CYP27A1 (Sterol 26-hydroxylase, mitochondrial), Homo sapiens (entries 1 to 167 of 334)

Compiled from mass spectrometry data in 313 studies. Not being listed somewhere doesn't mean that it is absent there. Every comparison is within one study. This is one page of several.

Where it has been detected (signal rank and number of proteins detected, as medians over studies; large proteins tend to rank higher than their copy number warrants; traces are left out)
- skin tumor  rank 260 of 6500 (1 study)
- monocyte-derived macrophages  rank 210 of 3400 (9 studies, middle half 170 to 700)
- macrophages  rank 240 of 3600 (2 studies, 100 to 390)
- hepatocytes  rank 310 of 3500 (7 studies, 180 to 450)
- jejunal enterocytes  rank 430 of 6200 (1 study)
- liver microtissues  rank 210 of 1300 (1 study)
- liver spheroids  rank 380 of 3700 (2 studies, 270 to 500)
- hepatocyte spheroids  rank 380 of 3200 (3 studies, 230 to 440)
- liver  rank 490 of 4700 (20 studies, middle half 350 to 840)
- induced hepatocytes  rank 550 of 5900 (1 study)
- RMG-1 cells  rank 430 of 2500 (1 study)
- primary hepatocytes  rank 600 of 4900 (3 studies, 400 to 880)
- jejunal mucosa  rank 730 of 6400 (1 study)
- monocytes (Homo sapiens with Zika virus)  rank 520 of 2800 (1 study)
- HepAD38 cells  rank 660 of 4400 (1 study)
- sonicate fluid  rank 540 of 2700 (1 study)
- proximal tubular epithelial cells  rank 850 of 6400 (1 study)
- VL-17A cells  rank 920 of 6100 (1 study)
- HepG2 cells  rank 950 of 6400 (18 studies, middle half 620 to 1300)
- HCCLM3 cells  rank 950 of 5800 (1 study)
- iPSC-derived macrophages  rank 800 of 3700 (3 studies, 88 to 3400)
- SK-MEL-28 cells  rank 1200 of 7000 (2 studies, 750 to 1500)
- liver metastasis  rank 1200 of 7000 (1 study)
- kidney tubules  rank 1000 of 5000 (1 study)
- kidney  rank 890 of 3900 (5 studies, 650 to 1900)
- OMM2.3 cells  rank 820 of 3300 (1 study)
- iris  rank 790 of 2800 (1 study)
- kidney tubulointerstitium  rank 1300 of 6800 (1 study)
- intervertebral disc  rank 590 of 1400 (1 study)
- MEL202 R625G-DEG cells  rank 1400 of 7900 (1 study)
- C3A cells  rank 960 of 3400 (1 study)
- iPSC-derived retinal pigment epithelium  rank 1400 of 7600 (1 study)
- carotid atherosclerotic plaque  rank 1100 of 4400 (1 study)
- K029A cells  rank 1400 of 6600 (1 study)
- intervertebral disc (Homo sapiens with Mycobacterium tuberculosis)  rank 650 of 1400 (1 study)
- ileal surface epithelium  rank 580 of 1100 (1 study)
- ileum  rank 1100 of 3500 (1 study)
- craniopharyngioma  rank 1100 of 3600 (1 study)
- anterior lens capsule  rank 1400 of 5500 (1 study)
- retinal pigment epithelium  rank 1600 of 7100 (1 study)
- renal proximal tubular epithelial cells  rank 1600 of 7500 (1 study)
- circulating osteoprogenitor cells  rank 1000 of 2900 (1 study)
- MDA-MB-468 cells  rank 1800 of 8800 (2 studies, 1500 to 2000)
- epithelium overlying fibroblastic foci  rank 970 of 2500 (1 study)
- renal proximal tubular epithelial cells (Homo sapiens with BK polyomavirus)  rank 1700 of 7500 (1 study)
- pleura  rank 1500 of 5500 (1 study)
- adrenal gland  rank 1600 of 6300 (3 studies, 1400 to 2400)
- monocyte-derived mature dendritic cells  rank 1200 of 3900 (1 study)
- mature monocyte-derived dendritic cells  rank 1200 of 3800 (1 study)
- hepatic stellate cells  rank 1600 of 6400 (1 study)
- monocyte-derived mature dendritic cells (Homo sapiens with Human alphaherpesvirus 1)  rank 1300 of 3900 (1 study)
- kidney cortex  rank 1400 of 4600 (2 studies)
- melanoma  rank 1800 of 7300 (3 studies, 1400 to 3200)
- mature monocyte-derived dendritic cells (Homo sapiens with human herpesvirus 1)  rank 1300 of 3800 (1 study)
- SW1710 cells  rank 1100 of 2500 (1 study)
- monocyte-derived mature dendritic cells (Homo sapiens with Human alphaherpesvirus 2)  rank 1300 of 3900 (1 study)
- microglia  rank 1800 of 7200 (1 study)
- synovial fibroblasts  rank 1700 of 6000 (1 study)
- Caco-2 cells  rank 1500 of 4400 (4 studies, 370 to 2700)
- WM239A cells  rank 1900 of 7200 (1 study)
- mature monocyte-derived dendritic cells (Homo sapiens with human herpesvirus 2)  rank 1400 of 3800 (1 study)
- bile duct  rank 1600 of 4600 (1 study)
- THP-1 macrophages  rank 1700 of 5500 (2 studies, 1700 to 1800)
- nasal mucosa  rank 1500 of 4000 (1 study)
- intestine  rank 1200 of 2600 (1 study)
- SW1463 cells  rank 2200 of 8600 (1 study)
- iPSC-derived cardiac cells  rank 2000 of 6800 (1 study)
- Burkitt lymphoma tumor  rank 1700 of 4900 (1 study)
- iPSC-derived microglia  rank 1200 of 2600 (2 studies, 960 to 1500)
- MNT-1 cells  rank 1800 of 5800 (2 studies, 1800 to 1900)
- lung  rank 1700 of 4600 (6 studies, 550 to 2100)
- gingival fibroblasts (Homo sapiens with Human alphaherpesvirus 1)  rank 1800 of 5200 (1 study)
- Caco-2 cells (Homo sapiens with Severe acute respiratory syndrome coronavirus 2)  rank 1800 of 4900 (2 studies, 1800 to 1900)
- breast tumor  rank 2000 of 5400 (2 studies)
- lung tumor  rank 2000 of 5700 (4 studies, 1000 to 2300)
- intestinal organoid monolayers (Homo sapiens with microbial community)  rank 2100 of 6300 (1 study)
- Hep3B2.1-7 cells  rank 2200 of 6600 (1 study)
- Huh7 cells (Homo sapiens with SARS coronavirus)  rank 2200 of 6500 (1 study)
- UPMD2 cells  rank 1500 of 3200 (1 study)
- UPMM2 cells  rank 1500 of 3000 (1 study)
- olfactory mucosa  rank 1600 of 3300 (1 study)
- transplanted colon organoids  rank 1900 of 4700 (1 study)
- pancreatic islets  rank 2300 of 6900 (1 study)
- colon goblet cells  rank 2300 of 6800 (1 study)
- aortic valve  rank 1700 of 3800 (1 study)
- metastatic pancreatic ductal adenocarcinoma tumor  rank 2400 of 7000 (1 study)
- monocytes  rank 1500 of 2800 (3 studies, 540 to 1600)
- iPSC-derived cardioids  rank 1900 of 4600 (1 study)
- thoracic aorta  rank 2400 of 6800 (1 study)
- HepaRG cells  rank 1400 of 2400 (1 study)
- 451Lu cells  rank 1900 of 4000 (1 study)
- synovial membrane  rank 2500 of 7000 (1 study)
- valve interstitial cells  rank 2600 of 7600 (1 study)
- 1411H cells  rank 1400 of 2100 (1 study)
- SK-MEL-2 cells  rank 2500 of 6600 (1 study)
- fibroblasts (Homo sapiens with Human betaherpesvirus 5)  rank 2500 of 6900 (1 study)
- iPSC-derived astrocytes  rank 2400 of 6000 (2 studies, 1700 to 3000)
- pancreatic tumor  rank 2800 of 8200 (2 studies, 1800 to 3800)
- medulloblastoma tumor  rank 2800 of 8300 (1 study)
- hepatic progenitor cells  rank 1800 of 3400 (1 study)
- LPS141 cells  rank 2600 of 6600 (1 study)
- skin  rank 2200 of 4700 (4 studies, 1900 to 3100)
- temporal artery  rank 2100 of 4200 (1 study)
- Huh7 cells (Homo sapiens with Severe acute respiratory syndrome coronavirus 2)  rank 2800 of 7600 (1 study)
- bone marrow mesenchymal stem cells  rank 2000 of 4000 (1 study)
- occipital artery  rank 2100 of 4200 (1 study)
- HFF-1 cells (Homo sapiens with Human betaherpesvirus 5)  rank 2400 of 5100 (1 study)
- adrenal medulla  rank 1600 of 2400 (1 study)
- colorectal adenoma  rank 2400 of 5200 (2 studies, 2100 to 2700)
- SW480 cells  rank 3100 of 7700 (4 studies, 1600 to 3800)
- rectal cancer  rank 2200 of 4000 (1 study)
- iPSC-derived cardiomyocytes  rank 3800 of 11000 (1 study)
- articular chondrocytes  rank 3100 of 7200 (1 study)
- pancreatic neuroendocrine neoplasm  rank 3000 of 7000 (1 study)
- OMM2.5 cells  rank 2100 of 3400 (1 study)
- colorectal tumor  rank 3300 of 8000 (2 studies, 2900 to 3700)
- olfactory bulb  rank 2100 of 3300 (1 study)
- Huh7 cells  rank 3300 of 7900 (6 studies, 570 to 4500)
- hepatocyte-like cells  rank 2100 of 3300 (1 study)
- 2-cell embryo  rank 2900 of 6100 (1 study)
- diffuse intrinsic pontine glioma cells  rank 2400 of 4100 (1 study)
- pancreatic stroma  rank 2800 of 5300 (1 study)
- brainstem  rank 2500 of 4000 (1 study)
- Huh7 cells (Homo sapiens with MERS coronavirus)  rank 3300 of 6900 (1 study)
- medulloblastoma  rank 3400 of 7700 (2 studies, 2800 to 4100)
- liver sinusoidal endothelial cells  rank 3300 of 6800 (1 study)
- U251 cells  rank 2700 of 4500 (2 studies, 2400 to 2900)
- embryoid bodies  rank 2700 of 4700 (1 study)
- MDA-MB-231 cells  rank 3800 of 9400 (3 studies, 1200 to 5700)
- germinal vesicle oocytes  rank 3100 of 6000 (1 study)
- colon mucosa  rank 2600 of 4200 (1 study)
- honeycomb cyst airway  rank 2400 of 3500 (1 study)
- colon  rank 2700 of 4400 (4 studies, 2100 to 3000)
- RCC4 cells  rank 3200 of 6300 (1 study)
- soleus muscle  rank 2400 of 3600 (1 study)
- HFFF-TERT fibroblasts (Homo sapiens with Human betaherpesvirus 5)  rank 3400 of 7000 (2 studies, 2800 to 4100)
- glioma stem cells  rank 3800 of 8500 (2 studies, 3500 to 4100)
- 293T cells (Homo sapiens with Severe acute respiratory syndrome coronavirus 2)  rank 3600 of 7600 (1 study)
- cerebellum  rank 2500 of 3700 (1 study)
- 293T cells  rank 3600 of 7600 (1 study)
- DKFZ-BT40 cells  rank 3100 of 5600 (1 study)
- HFF-1 cells  rank 3500 of 7200 (2 studies, 2500 to 4600)
- astrocytes (Homo sapiens with Human immunodeficiency virus 1 with Severe acute respiratory syndrome coronavirus 2)  rank 3100 of 5600 (1 study)
- PC-3 cells  rank 3400 of 6400 (5 studies, 2700 to 5100)
- kidney endothelial cells  rank 3900 of 8500 (1 study)
- glioblastoma cells  rank 3500 of 6800 (4 studies, 1100 to 5900)
- astrocytes (Homo sapiens with Severe acute respiratory syndrome coronavirus 2)  rank 3200 of 5600 (1 study)
- head and neck squamous cell carcinoma tumor  rank 4100 of 9200 (1 study)
- HFFF2 cells (Homo sapiens with Human betaherpesvirus 5)  rank 3500 of 6800 (1 study)
- iPSC-derived myoblasts  rank 3200 of 5700 (1 study)
- HFFF-TERT fibroblasts  rank 3300 of 5700 (1 study)
- ovarian carcinoma  rank 2900 of 4400 (1 study)
- pancreas  rank 3500 of 6200 (3 studies, 2900 to 3500)
- peripheral blood mononuclear cells  rank 3600 of 6600 (1 study)
- choroid plexus organoids  rank 3500 of 6300 (1 study)
- mesangial cells  rank 3700 of 6800 (1 study)
- breast  rank 3700 of 6600 (2 studies, 3300 to 4000)
- A375 cells  rank 3700 of 6700 (2 studies)
- HFFF-TERT fibroblasts (Homo sapiens with Vaccinia virus)  rank 3500 of 5800 (1 study)
- cultured adipocytes  rank 3600 of 6000 (1 study)
- lentoid bodies  rank 4300 of 8700 (1 study)
- dermal fibroblasts  rank 3700 of 6400 (3 studies, 900 to 5000)
- hESC-derived organoids  rank 3900 of 7200 (1 study)
- substantia nigra  rank 3400 of 5200 (1 study)
- neutrophils  rank 3300 of 5000 (1 study)
- fibroblasts  rank 3900 of 7200 (2 studies, 3100 to 4800)
- fibroblasts (Homo sapiens with human cytomegalovirus)  rank 3800 of 6600 (1 study)